## Danio rerio Uncharacterized protein LOC792915 (epn1b)

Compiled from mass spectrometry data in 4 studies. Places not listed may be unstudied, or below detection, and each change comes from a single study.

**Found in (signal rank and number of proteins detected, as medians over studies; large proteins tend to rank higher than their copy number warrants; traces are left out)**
telencephalon | #410 of 700 (1 study)
eye | #1500 of 2700 (1 study)
larva | #2300 of 6000 (1 study)
larval trunk | #3900 of 5700 (1 study)